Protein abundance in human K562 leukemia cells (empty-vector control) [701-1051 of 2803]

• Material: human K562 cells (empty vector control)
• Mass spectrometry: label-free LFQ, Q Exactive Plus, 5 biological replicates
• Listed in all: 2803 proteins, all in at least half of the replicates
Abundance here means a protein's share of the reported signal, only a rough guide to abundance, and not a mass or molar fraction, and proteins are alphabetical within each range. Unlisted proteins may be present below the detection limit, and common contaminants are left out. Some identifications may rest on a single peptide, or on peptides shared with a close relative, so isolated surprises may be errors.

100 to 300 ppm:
• ATP-binding cassette sub-family E member 1 (ABCE1)
• 3-ketoacyl-CoA thiolase, mitochondrial (ACAA2)
• Very long-chain specific acyl-CoA dehydrogenase, mitochondrial (ACADVL)
• Acetyl-CoA acetyltransferase, cytosolic (ACAT2)
• Apoptotic chromatin condensation inducer in the nucleus (ACIN1)
• Acyl-coenzyme A thioesterase 13 (ACOT13)
• Cytosolic acyl coenzyme A thioester hydrolase (ACOT7)
• Low molecular weight phosphotyrosine protein phosphatase (ACP1)
• Fatty acid CoA ligase Acsl3 (ACSL3)
• Long-chain-fatty-acid--CoA ligase 4 (ACSL4)
• Actin-like protein 6A (ACTL6A/ACTL6B)
• Alpha-actinin-1 (ACTN1/ACTN2)
• Aminoacylase-1 (ACY1)
• Proteasomal ubiquitin receptor ADRM1 (ADRM1)
• Adenylosuccinate synthetase isozyme 2 (ADSS2/ADSS1)
• Acylglycerol kinase, mitochondrial (AGK)
• Type-1 angiotensin II receptor-associated protein (AGTRAP)
• Adenylate kinase 4, mitochondrial (AK4)
• Delta-1-pyrroline-5-carboxylate synthase (ALDH18A1)
• Aldehyde dehydrogenase, mitochondrial (ALDH2)
• AP-2 complex subunit beta (AP2B1)
• AP-3 complex subunit beta-1 (AP3B1/AP3B2)
• Acylamino-acid-releasing enzyme (APEH)
• Apolipoprotein E (APOE)
• ADP-ribosylation factor 4 (ARF4)
• Actin-related protein 2/3 complex subunit 1B (ARPC1B)
• Actin-related protein 2/3 complex subunit 2 (ARPC2)
• Acid ceramidase (ASAH1)
• ATPase family AAA domain-containing protein 3B (ATAD3B)
• Sodium/potassium-transporting ATPase subunit alpha-1 (ATP1A1/ATP1A2/ATP4A/…)
• V-type proton ATPase subunit B, brain isoform (ATP6V1B2/ATP6V1B1)
• V-type proton ATPase subunit E 1 (ATP6V1E1/ATP6V1E2)
• Ataxin-2-like protein (ATXN2L)
• Large proline-rich protein BAG6 (BAG6)
• Barrier-to-autointegration factor (BANF1)
• B-cell receptor-associated protein 31 (BCAP31)
• Branched-chain-amino-acid aminotransferase, cytosolic (BCAT1)
• BRCA2 and CDKN1A-interacting protein (BCCIP)
• Biliverdin reductase A (BLVRA)
• Bromodomain-containing protein 4 (BRD4/BRDT)
• Mitotic checkpoint protein BUB3 (BUB3)
• eIF5-mimic protein 1 (BZW2)
• Multifunctional protein CAD (CAD/CPS1)
• Calpain small subunit 1 (CAPNS1)
• Caprin-1 (CAPRIN1)
• F-actin-capping protein subunit alpha-2 (CAPZA2)
• Cysteine--tRNA ligase, cytoplasmic (CARS1)
• Carbonyl reductase [NADPH] 1 (CBR1)
• Chromobox protein homolog 5 (CBX5)
• Cell division cycle 5-like protein (CDC5L)
• MICOS complex subunit MIC19 (CHCHD3)
• Calcium homeostasis endoplasmic reticulum protein (CHERP)
• Charged multivesicular body protein 4b (CHMP4B)
• Cysteine and histidine-rich domain-containing protein 1 (CHORDC1)
• Anamorsin (CIAPIN1)
• Cold-inducible RNA-binding protein (CIRBP)
• CDGSH iron-sulfur domain-containing protein 1 (CISD1)
• Chloride intracellular channel protein 2 (CLIC2)
• Protein canopy homolog 2 (CNPY2)
• Coatomer subunit epsilon (COPE)
• Coatomer subunit gamma-1 (COPG1)
• COP9 signalosome complex subunit 4 (COPS4)
• COP9 signalosome complex subunit 5 (COPS5)
• COP9 signalosome complex subunit 6 (COPS6)
• Coronin-1B (CORO1B)
• Coactosin-like protein (COTL1)
• Cytochrome c oxidase subunit 5A, mitochondrial (COX5A)
• Cleavage and polyadenylation specificity factor subunit 6 (CPSF6)
• Casein kinase II subunit alpha (CSNK2A1/CSNK2A3)
• Casein kinase II subunit alpha' (CSNK2A2)
• Casein kinase II subunit beta (CSNK2B)
• Cystatin-B (CSTB)
• Cystathionine gamma-lyase (CTH)
• CTP synthase 1 (CTPS1)
• Cathepsin B (CTSB)
• Dipeptidyl peptidase 1 (CTSC)
• Pro-cathepsin H (CTSH)
• Src substrate cortactin (CTTN)
• Protein CutA (CUTA)
• NADH-cytochrome b5 reductase 3 (CYB5R3)
• CXXC motif containing zinc binding protein (CZIB)
• Small ribosomal subunit protein mS29 (DAP3)
• Dynactin subunit 2 (DCTN2)
• Protein DDI1 homolog 2 (DDI2)
• Dolichyl-diphosphooligosaccharide--protein glycosyltransferase 48 kDa subunit (DDOST)
• ATP-dependent RNA helicase DDX19A (DDX19A)
• Probable ATP-dependent RNA helicase DDX23 (DDX23)
• Probable ATP-dependent RNA helicase DDX41 (DDX41)
• ATP-dependent RNA helicase DDX42 (DDX42)
• Probable ATP-dependent RNA helicase DDX46 (DDX46)
• Protein DEK (DEK)
• Density-regulated protein (DENR)
• DNA fragmentation factor subunit alpha (DFFA)
• ATP-dependent RNA helicase DHX15 (DHX15)
• Protein diaphanous homolog 1 (DIAPH1)
• H/ACA ribonucleoprotein complex subunit DKC1 (DKC1)
• Dihydrolipoyllysine-residue succinyltransferase component of 2-oxoglutarate dehydrogenase complex, mitochondrial (DLST)
• Dynamin-2 (DNM2)
• Dipeptidyl peptidase 3 (DPP3)
• Dihydropyrimidinase-related protein 2 (DPYSL2/DPYSL3/CRMP1)
• Thymidylate kinase (DTYMK)
• Cytoplasmic dynein 1 heavy chain 1 (DYNC1H1)
• Probable rRNA-processing protein EBP2 (EBNA1BP2)
• Enoyl-CoA hydratase, mitochondrial (ECHS1)
• Enoyl-CoA delta isomerase 1, mitochondrial (ECI1)
• Early endosome antigen 1 (EEA1)
• EF-hand domain-containing protein D2 (EFHD2)
• Eukaryotic translation initiation factor 1A, X-chromosomal (EIF1AX/EIF1AY)
• Translation initiation factor eIF2B subunit alpha (EIF2B1)
• Eukaryotic translation initiation factor 3 subunit C (EIF3C/EIF3CL)
• Eukaryotic translation initiation factor 3 subunit D (EIF3D)
• Eukaryotic translation initiation factor 3 subunit E (EIF3E)
• Eukaryotic translation initiation factor 3 subunit I (EIF3I)
• Eukaryotic translation initiation factor 3 subunit K (EIF3K)
• Eukaryotic translation initiation factor 3 subunit L (EIF3L)
• Eukaryotic translation initiation factor 4E (EIF4E/EIF4E1B)
• Eukaryotic translation initiation factor 4 gamma 2 (EIF4G2)
• Eukaryotic translation initiation factor 5 (EIF5)
• Elongin-B (ELOB)
• Elongin-C (ELOC)
• Echinoderm microtubule-associated protein-like 4 (EML4)
• Enhancer of rudimentary homolog (ERH)
• Extended synaptotagmin-1 (ESYT1)
• Fatty acid-binding protein 5 (FABP5/FABP5P3)
• Fumarylacetoacetase (FAH)
• Protein FAM98B (FAM98B)
• Pre-mRNA 3'-end-processing factor FIP1 (FIP1L1)
• Peptidyl-prolyl cis-trans isomerase FKBP2 (FKBP2)
• Peptidyl-prolyl cis-trans isomerase FKBP5 (FKBP5)
• Filamin-A (FLNA)
• Filamin-B (FLNB)
• Flotillin-2 (FLOT2)
• Far upstream element-binding protein 3 (FUBP3)
• Ras GTPase-activating protein-binding protein 2 (G3BP2)
• GTPase-activating protein and VPS9 domain-containing protein 1 (GAPVD1)
• Stalled ribosome sensor GCN1 (GCN1)
• Glutamine--fructose-6-phosphate aminotransferase [isomerizing] 1 (GFPT1/GFPT2)
• Gamma-glutamyl hydrolase (GGH)
• ARF GTPase-activating protein GIT1 (GIT1)
• Guanine nucleotide-binding protein G(i) subunit alpha-3 (GNAI3)
• Guanine nucleotide-binding protein G(I)/G(S)/G(T) subunit beta-1 (GNB1)
• Eukaryotic peptide chain release factor GTP-binding subunit ERF3A (GSPT1)
• Glutathione synthetase (GSS)
• General transcription factor II-I (GTF2I/GTF2IRD2/GTF2IRD2B)
• Glycophorin-C (GYPC)
• Histone H2AX (H2AX/H2AC1)
• Histone acetyltransferase type B catalytic subunit (HAT1)
• Host cell factor 1 (HCFC1)
• Vigilin (HDLBP)
• Porphobilinogen deaminase (HMBS)
• Heterogeneous nuclear ribonucleoprotein U-like protein 1 (HNRNPUL1)
• Peroxisomal multifunctional enzyme type 2 (HSD17B4)
• Serine protease HTRA2, mitochondrial (HTRA2)
• Isoleucine--tRNA ligase, mitochondrial (IARS2)
• Insulin-like growth factor 2 mRNA-binding protein 2 (IGF2BP2)
• Insulin-like growth factor 2 mRNA-binding protein 3 (IGF2BP3)
• Importin-4 (IPO4)
• Isochorismatase domain-containing protein 2 (ISOC2)
• Inositol-3-phosphate synthase 1 (ISYNA1)
• Integrin beta-1 (ITGB1)
• Importin subunit alpha-1 (KPNA2)
• Lysosome-associated membrane glycoprotein 1 (LAMP1)
• Ragulator complex protein LAMTOR1 (LAMTOR1)
• La-related protein 1 (LARP1)
• Mitochondrial proton/calcium exchanger protein (LETM1)
• Galectin-1 (LGALS1)
• Lamin-B2 (LMNB2)
• U6 snRNA-associated Sm-like protein LSm5 (LSM5)
• Luc7-like protein 3 (LUC7L3)
• Core histone macro-H2A.1 (MACROH2A1/MACROH2A2)
• Microtubule-associated protein 1B (MAP1B)
• Dual specificity mitogen-activated protein kinase kinase 2 (MAP2K2)
• Microtubule-associated protein 4 (MAP4)
• Methionine adenosyltransferase 2 subunit beta (MAT2B)
• NAD-dependent malic enzyme, mitochondrial (ME2)
• Macrophage migration inhibitory factor (MIF)
• MOB kinase activator 1A (MOB1A)
• Small ribosomal subunit protein mS22 (MRPS22)
• Monofunctional C1-tetrahydrofolate synthase, mitochondrial (MTHFD1L)
• Myotrophin (MTPN)
• Exosome RNA helicase MTR4 (MTREX)
• N-alpha-acetyltransferase 10 (NAA10/NAA11)
• N-alpha-acetyltransferase 50 (NAA50)
• NAD kinase 2, mitochondrial (NADK2)
• NAD(P)H-hydrate epimerase (NAXE)
• NADH dehydrogenase [ubiquinone] 1 alpha subcomplex subunit 10, mitochondrial (NDUFA10)
• Acyl carrier protein, mitochondrial (NDUFAB1)
• NADH dehydrogenase [ubiquinone] 1 beta subcomplex subunit 10 (NDUFB10)
• NADH dehydrogenase [ubiquinone] 1 beta subcomplex subunit 9 (NDUFB9)
• NADH dehydrogenase [ubiquinone] iron-sulfur protein 2, mitochondrial (NDUFS2)
• Glycylpeptide N-tetradecanoyltransferase 1 (NMT1)
• NAD(P) transhydrogenase, mitochondrial (NNT)
• Nucleoplasmin-3 (NPM3)
• Ribosyldihydronicotinamide dehydrogenase [quinone] (NQO2)
• NSFL1 cofactor p47 (NSFL1C)
• Nucleobindin-2 (NUCB2)
• Nuclear mitotic apparatus protein 1 (NUMA1)
• Nuclear pore complex protein Nup155 (NUP155)
• Nuclear pore membrane glycoprotein 210 (NUP210)
• Nuclear pore complex protein Nup214 (NUP214)
• Nuclear pore complex protein Nup93 (NUP93)
• Oxysterol-binding protein 1 (OSBP/OSBP2)
• Osteoclast-stimulating factor 1 (OSTF1)
• Polyadenylate-binding protein 4 (PABPC4/PABPC4L)
• Platelet-activating factor acetylhydrolase IB subunit alpha2 (PAFAH1B2)
• Platelet-activating factor acetylhydrolase IB subunit alpha1 (PAFAH1B3)
• PEST proteolytic signal-containing nuclear protein (PCNP)
• Programmed cell death protein 10 (PDCD10)
• Programmed cell death protein 4 (PDCD4)
• Pyruvate dehydrogenase E1 component subunit alpha, somatic form, mitochondrial (PDHA1/PDHA2)
• Pyruvate dehydrogenase E1 component subunit beta, mitochondrial (PDHB)
• PDZ and LIM domain protein 1 (PDLIM1)
• Pyridoxal kinase (PDXK)
• Proline-, glutamic acid- and leucine-rich protein 1 (PELP1)
• Phosphoribosylformylglycinamidine synthase (PFAS)
• ATP-dependent 6-phosphofructokinase, liver type (PFKL)
• Serine/threonine-protein phosphatase PGAM5, mitochondrial (PGAM5)
• Phosphopentomutase (PGM2)
• Phosphoacetylglucosamine mutase (PGM3)
• Membrane-associated progesterone receptor component 1 (PGRMC1)
• 14 kDa phosphohistidine phosphatase (PHPT1)
• Peptidyl-prolyl cis-trans isomerase NIMA-interacting 4 (PIN4)
• Phosphatidylinositol transfer protein beta isoform (PITPNB)
• Mitochondrial-processing peptidase subunit alpha (PMPCA)
• Mitochondrial-processing peptidase subunit beta (PMPCB)
• Pinin (PNN)
• Purine nucleoside phosphorylase (PNP)
• Inorganic pyrophosphatase 2, mitochondrial (PPA2)
• Amidophosphoribosyltransferase (PPAT)
• Peptidyl-prolyl cis-trans isomerase D (PPID)
• Peptidyl-prolyl cis-trans isomerase F, mitochondrial (PPIF)
• Peptidyl-prolyl cis-trans isomerase H (PPIH)
• Peptidyl-prolyl cis-trans isomerase-like 3 (PPIL3)
• Protein phosphatase 1G (PPM1G)
• Protein phosphatase methylesterase 1 (PPME1)
• Nuclear inhibitor of protein phosphatase 1 (PPP1R8)
• Serine/threonine-protein phosphatase 2A 55 kDa regulatory subunit B alpha isoform (PPP2R2A/PPP2R2B/PPP2R2C)
• Serine/threonine-protein phosphatase 5 (PPP5C)
• Palmitoyl-protein thioesterase 1 (PPT1)
• DNA-dependent protein kinase catalytic subunit (PRKDC)
• Endothelial protein C receptor (PROCR)
• U4/U6 small nuclear ribonucleoprotein Prp4 (PRPF4)
• Pre-mRNA-processing-splicing factor 8 (PRPF8)
• Phosphoserine aminotransferase (PSAT1)
• PC4 and SFRS1-interacting protein (PSIP1)
• 26S proteasome non-ATPase regulatory subunit 12 (PSMD12)
• 26S proteasome non-ATPase regulatory subunit 8 (PSMD8)
• Proteasome activator complex subunit 1 (PSME1)
• Proteasome activator complex subunit 2 (PSME2)
• Proteasome assembly chaperone 1 (PSMG1)
• Proteasome assembly chaperone 3 (PSMG3)
• Paraspeckle component 1 (PSPC1)
• Phosphoserine phosphatase (PSPH)
• Polypyrimidine tract-binding protein 3 (PTBP3)
• Small ribosomal subunit protein mS39 (PTCD3)
• Serine/threonine-protein phosphatase 2A activator (PTPA)
• Glutamine--tRNA ligase (QARS1)
• Ras-related protein Rab-10 (RAB10)
• Ras-related protein Rab-14 (RAB14)
• Ras-related protein Rab-27A (RAB27A/RAB27B)
• Ras-related protein Rab-2A (RAB2A)
• mRNA export factor RAE1 (RAE1)
• Ras-related protein Ral-A (RALA)
• Ran GTPase-activating protein 1 (RANGAP1)
• Ribonucleoprotein PTB-binding 1 (RAVER1)
• Histone-binding protein RBBP7 (RBBP7)
• RNA-binding protein 25 (RBM25)
• RNA-binding protein 3 (RBM3)
• RNA-binding protein 4 (RBM4)
• E3 ubiquitin-protein ligase RBX1 (RBX1)
• Radixin (RDX)
• Replication factor C subunit 4 (RFC4)
• Ribonuclease inhibitor (RNH1)
• RNA-binding protein RO60 (RO60)
• Replication protein A 70 kDa DNA-binding subunit (RPA1)
• Replication protein A 32 kDa subunit (RPA2)
• Large ribosomal subunit protein uL1 (RPL10A)
• Large ribosomal subunit protein eL20 (RPL18A)
• Large ribosomal subunit protein eL28 (RPL28)
• Large ribosomal subunit protein eL29 (RPL29)
• Large ribosomal subunit protein eL34 (RPL34)
• Large ribosomal subunit protein eL33 (RPL35A)
• Large ribosomal subunit protein eL38 (RPL38)
• Small ribosomal subunit protein eS27 (RPS27)
• Protein transport protein Sec31A (SEC31A)
• Septin-11 (SEPTIN11)
• Septin-6 (SEPTIN6)
• Septin-9 (SEPTIN9)
• Serpin B9 (SERPINB9)
• Splicing factor 1 (SF1)
• Splicing factor 3A subunit 2 (SF3A2)
• Splicing factor 3B subunit 1 (SF3B1)
• Splicing factor 3B subunit 4 (SF3B4)
• S-phase kinase-associated protein 1 (SKP1)
• Tricarboxylate transport protein, mitochondrial (SLC25A1)
• Mitochondrial 2-oxoglutarate/malate carrier protein (SLC25A11)
• ADP/ATP translocase 3 (SLC25A6)
• Small acidic protein (SMAP)
• Survival of motor neuron-related-splicing factor 30 (SMNDC1)
• Spermine synthase (SMS)
• U5 small nuclear ribonucleoprotein 200 kDa helicase (SNRNP200)
• NHP2-like protein 1 (SNU13)
• Sorbitol dehydrogenase (SORD)
• Leukosialin (SPN)
• Signal recognition particle receptor subunit beta (SRPRB)
• Serine/arginine repetitive matrix protein 2 (SRRM2)
• Serrate RNA effector molecule homolog (SRRT)
• Serine/arginine-rich splicing factor 10 (SRSF10/SRSF12)
• Serine/arginine-rich splicing factor 11 (SRSF11)
• Serine/arginine-rich splicing factor 5 (SRSF5)
• Translocon-associated protein subunit delta (SSR4)
• Signal transducer and activator of transcription 5B (STAT5B)
• Succinate--CoA ligase [ADP/GDP-forming] subunit alpha, mitochondrial (SUCLG1)
• Succinate--CoA ligase [GDP-forming] subunit beta, mitochondrial (SUCLG2)
• Protein SGT1 homolog (SUGT1)
• Small ubiquitin-related modifier 1 (SUMO1/SUMO1P1)
• FACT complex subunit SPT16 (SUPT16H)
• Treacle protein (TCOF1)
• Protein TFG (TFG)
• Thimet oligopeptidase (THOP1)
• Nucleolysin TIAR (TIAL1)
• Mitochondrial import inner membrane translocase subunit TIM50 (TIMM50)
• Transmembrane emp24 domain-containing protein 10 (TMED10)
• Transmembrane emp24 domain-containing protein 9 (TMED9)
• Mitochondrial import receptor subunit TOM40 homolog (TOMM40)
• Mitochondrial import receptor subunit TOM70 (TOMM70)
• Tripeptidyl-peptidase 1 (TPP1)
• Transformer-2 protein homolog alpha (TRA2A)
• Multifunctional methyltransferase subunit TRM112-like protein (TRMT112)
• Tumor susceptibility gene 101 protein (TSG101)
• Tubulin beta-2B chain (TUBB2B)
• Tubulin beta-6 chain (TUBB6)
• Twinfilin-2 (TWF2)
• U2 snRNP-associated SURP motif-containing protein (U2SURP)
• NEDD8-conjugating enzyme Ubc12 (UBE2M)
• UBX domain-containing protein 1 (UBXN1)
• Ubiquitin carboxyl-terminal hydrolase (UCHL5)
• Cytochrome b-c1 complex subunit Rieske, mitochondrial (UQCRFS1/UQCRFS1P1)
• General vesicular transport factor p115 (USO1)
• Ubiquitin carboxyl-terminal hydrolase 10 (USP10)
• Ubiquitin carboxyl-terminal hydrolase 5 (USP5/USP13)
• Vasodilator-stimulated phosphoprotein (VASP)
• Synaptic vesicle membrane protein VAT-1 homolog (VAT1)
• Vacuolar protein sorting-associated protein 28 homolog (VPS28)
• WD repeat-containing protein 75 (WDR75)
• Methylosome protein WDR77 (WDR77)
• Exportin-T (XPOT)
• Y-box-binding protein 3 (YBX3)
• Zinc finger CCCH domain-containing protein 15 (ZC3H15)
• Zinc finger CCCH-type antiviral protein 1 (ZC3HAV1)
• BUB3-interacting and GLEBS motif-containing protein ZNF207 (ZNF207)